Sus scrofa ARRB1 – Arrestin beta 1

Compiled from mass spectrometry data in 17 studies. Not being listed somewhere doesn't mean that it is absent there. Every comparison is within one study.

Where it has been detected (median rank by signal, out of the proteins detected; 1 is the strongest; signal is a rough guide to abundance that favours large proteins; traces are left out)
• ileum; #290 of 3300 (1 study)
• small intestine submucosa; #440 of 1300 (1 study)
• cerebral cortex; #960 of 4600 (1 study)
• distal colon; #820 of 3200 (1 study)
• proximal colon; #930 of 3500 (1 study)
• lung lower lobe; #920 of 3200 (1 study)
• lung; #1100 of 4200 (2 studies, 880 to 1200)
• lung; #1100 of 4600 (1 study)
• lung upper lobe; #990 of 2900 (1 study)
• pancreas; #1500 of 6500 (2 studies, 1500 to 1600)
• airway leukocytes; #950 of 2400 (1 study)
• caudate nucleus; #1400 of 5100 (1 study)
• stomach pylorus; #1200 of 3000 (1 study)
• right atrium; #1600 of 5200 (1 study)
• left atrium; #1700 of 5200 (1 study)
• peripheral blood mononuclear cells; #1300 of 2800 (1 study)
• cecum; #1500 of 3500 (1 study)
• left ventricle; #1800 of 5000 (1 study)
• right ventricle; #1900 of 5000 (1 study)
• pituitary gland; #2600 of 6400 (1 study)
• endometrium; #2300 of 5100 (1 study)
• liver; #2500 of 5600 (1 study)
• heart left ventricle; #2400 of 3500 (1 study)

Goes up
• backfat of Ningxiang barrow pigs | 360 days vs 60 days of age | 1.4-fold (n=3)
• skeletal muscle (tibialis cranialis) of 3.5-month-old pigs | Duchenne muscular dystrophy model (DMD exon 52 deletion) vs wild type | 1.8-fold (n=3)